**Mus musculus Nfyb Nuclear transcription factor Y subunit beta**

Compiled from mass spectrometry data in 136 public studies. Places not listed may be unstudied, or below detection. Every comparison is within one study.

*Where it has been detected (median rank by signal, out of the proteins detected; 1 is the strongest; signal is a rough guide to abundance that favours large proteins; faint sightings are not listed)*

* CGR8 cells; #460 of 6000 (1 study)
* pluripotent stem cells; #930 of 7000 (1 study)
* intestine; #1800 of 7800 (2 studies, 1400 to 2200)
* spinal cord stem cell cultures; #1900 of 7700 (1 study)
* liver sinusoidal endothelial cells; #1800 of 6500 (1 study)
* embryonic stem cells; #1900 of 4900 (9 studies, middle half 1500 to 2100)
* hematopoietic progenitor cells; #2200 of 6600 (1 study)
* neuroblastoma tumor; #2500 of 8200 (2 studies)
* natural killer cells; #1900 of 4600 (1 study)
* spleen; #2600 of 8100 (7 studies, 820 to 4600)
* ovary; #2600 of 7900 (1 study)
* embryonic cerebral cortex; #2300 of 6200 (2 studies, 1800 to 2800)
* muscle stem cells; #2200 of 5900 (2 studies, 930 to 3600)
* CD8+ T cells; #2500 of 6800 (8 studies, middle half 1800 to 3800)
* hepatocytes; #2200 of 5300 (2 studies, 930 to 3500)
* retinal progenitor cells; #2200 of 4700 (1 study)
* retina; #2200 of 4800 (3 studies, 1700 to 2900)
* T cells; #2500 of 6100 (3 studies, 2400 to 3100)
* mammary tumor cells; #1700 of 2700 (1 study)
* morula; #2000 of 3300 (1 study)
* BMA3.1A7 cells; #2700 of 5500 (1 study)
* embryonic fibroblasts; #3300 of 8200 (5 studies, 1900 to 5700)
* cardiac outflow tract; #2900 of 6200 (1 study)
* marginal zone B cells; #2600 of 4900 (1 study)
* intestinal epithelial cells; #3100 of 7300 (1 study)
* splenic marginal zone B cells; #2600 of 4900 (1 study)
* lung neutrophils; #2300 of 3800 (1 study)
* paw skin; #3100 of 6900 (2 studies, 2900 to 3300)
* mast cells; #3000 of 6600 (1 study)
* naive CD4+ T cells; #2500 of 4500 (1 study)
* RAW264.7 cells; #2900 of 5700 (2 studies, 2000 to 3700)
* spleen B cells; #2800 of 5300 (1 study)
* femur; #3100 of 6200 (1 study)
* bone marrow-derived macrophages; #3100 of 6100 (3 studies, 3100 to 3800)
* forearm bone; #3300 of 6400 (1 study)
* microglia; #3300 of 6300 (7 studies, 2100 to 5000)
* activated B cells; #3700 of 7800 (2 studies, 3600 to 3800)
* skeletal muscle; #3700 of 7500 (2 studies, 3300 to 4100)
* J774A.1 cells; #3300 of 5900 (1 study)
* colon epithelium (Mus musculus with Citrobacter rodentium); #3400 of 6300 (1 study)
* pelvis; #3400 of 6100 (1 study)
* subcutaneous white adipose tissue; #3700 of 6900 (2 studies, 3200 to 4100)
* CD4+ T cells; #3700 of 7100 (7 studies, 1400 to 4300)
* immortalized bone marrow-derived macrophages; #3500 of 6300 (1 study)
* cerebellum; #3700 of 6800 (2 studies, 2900 to 4500)
* BV-2 cells; #3800 of 7100 (2 studies, 3300 to 4300)
* blood progenitor cells; #4200 of 8300 (1 study)
* liver; #3700 of 6200 (7 studies, 850 to 4600)
* astrocytes; #3900 of 6800 (2 studies)
* activated splenocytes; #3400 of 5000 (1 study)
* pancreatic cancer cells; #4100 of 7100 (1 study)
* kidney; #4300 of 7900 (3 studies, 3500 to 4700)
* macrophages; #3600 of 5500 (2 studies, 3500 to 3700)
* colon epithelial cells; #3700 of 5800 (2 studies, 3200 to 4200)
* MutuDC cells; #3900 of 6400 (1 study)
* B cells; #4100 of 6800 (2 studies, 3100 to 5000)
* lung; #4800 of 9100 (3 studies, 3800 to 6000)
* cytotoxic T cells; #4100 of 6700 (4 studies, 3500 to 4400)
* pancreas; #4400 of 7400 (2 studies, 3200 to 5500)
* pancreatic islets; #4400 of 7200 (2 studies, 4000 to 4700)
* small cell lung cancer cells; #3900 of 5700 (1 study)
* Hepa 1-6 cells; #4100 of 6100 (2 studies, 3100 to 5100)
* brain endothelial cells; #4500 of 7200 (1 study)
* cultured microglia; #4500 of 7000 (1 study)
* colon; #5000 of 8800 (3 studies, 2700 to 5100)
* Th17 cells; #4200 of 6000 (1 study)
* brain; #4800 of 7800 (3 studies, 4600 to 4900)
* IMG microglial cells; #5000 of 8100 (1 study)
* spermatocytes; #4700 of 7000 (1 study)
* embryo head; #4900 of 7400 (1 study)
* ML-1 cells; #4800 of 7000 (1 study)
* testis; #5700 of 9500 (2 studies, 5400 to 5900)
* posterior presomitic mesoderm; #5100 of 7400 (1 study)
* fibroblasts; #5300 of 7900 (1 study)
* anterior presomitic mesoderm; #5200 of 7500 (1 study)
* B16-F10 cells; #5100 of 7400 (1 study)
* spinal cord macrophages; #5500 of 8400 (1 study)
* somites; #5200 of 7500 (1 study)
* kidney glomerulus; #6000 of 8800 (1 study)

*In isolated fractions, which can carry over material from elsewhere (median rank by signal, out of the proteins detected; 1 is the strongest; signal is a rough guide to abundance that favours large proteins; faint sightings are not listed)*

* embryonic stem cells, nucleus; #750 of 4900 (2 studies, 360 to 1100)
* pluripotent stem cells, chromatin; #1500 of 5600 (1 study)

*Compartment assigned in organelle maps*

* nuclear chromatin; E14TG2a cells
* chromatin; E14TG2a cells

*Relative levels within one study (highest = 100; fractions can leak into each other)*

* microglia 100, BV-2 cells 33, cultured microglia 24
* paw skin 100, sciatic nerve 39, dorsal root ganglion 26, dorsal spinal cord 17
* fractions of neural stem cells: nucleus 100, whole 23, cytosol 20

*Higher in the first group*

* CYLD-deficient vs wild-type, day 4 of reprogramming, in mouse embryonic fibroblasts and early iPSC colonies during reprogramming with Yamanaka factors: 1.8x (n=3)
* wild-type Citrobacter rodentium infection vs uninfected, in intestinal epithelial cells isolated from the colon of mice: 1.3x (n=2)
* IL-4 vs untreated, in cultured primary mouse mast cells: 1.6x (n=4)
* low arginine vs normal arginine medium, both with GCN2iB, in mouse MBEC4 brain microvascular endothelial cells: 1.7x (n=3)

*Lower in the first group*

* LPS + IL-4 stimulation vs naive, in primary B cells from mouse lymph nodes, activated in culture: 2.1x (n=3)
* activated vs naive, in primary B cells from mouse lymph nodes: 18x (n=3)
* LPS and IL-4 (24 h) vs naive, in CD19+ B cells sorted from lymph nodes of adult C57BL/6 mice: 2.3x (n=3)
* anti-CD40 (40 h) vs naive, in B cells purified from lymph nodes of adult C57BL/6 mice: 2.4x (n=3)
* anti-CD40 + IL-4 (40 h) vs naive, in B cells purified from lymph nodes of adult C57BL/6 mice: 4.4x (n=3)
* anti-IgM (40 h) vs naive, in B cells purified from lymph nodes of adult C57BL/6 mice: 3.1x (n=3)
* anti-IgM + anti-CD40 (40 h) vs naive, in B cells purified from lymph nodes of adult C57BL/6 mice: 3.7x (n=3); this study has 2 more such comparisons
* CD3/CD28 activation for 48 h vs non-stimulated, empty vector, in primary CD4+ T cells from mice transduced with an empty vector: 3x (n=4)
* CD3/CD28 stimulation for 48 h vs not stimulated, Foxk1 knockout, in CD8+ T cells from wild-type mice: 4.6x (n=4)
* DSS colitis day 10 vs healthy, in decellularized extracellular matrix of colon from mice: 3.2x (n=5)
* DSS colitis day 38 vs healthy, in decellularized extracellular matrix of colon from mice: 4.2x (n=5)
* 4 weeks vs 1 week of age, in kidney of C57BL/6J mice: 2x (n=10)
* 24 h 2D culture of primary hepatocytes vs whole liver, in primary hepatocytes isolated from liver of adult male C57BL/6NTac mice and 2D-cultured vs liver of adult male C57BL/6NTac mice: 1.8x (n=8)
* zygotene vs leptotene spermatocytes, in sorted male germ cells from mouse testis: 1.8x (n=3)

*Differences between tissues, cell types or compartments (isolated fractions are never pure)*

* nucleus vs whole cell input, in mouse neural stem cells: 4.3x higher (n=4)
* nucleus vs cytosol, in mouse neural stem cells: 4.9x higher (n=4)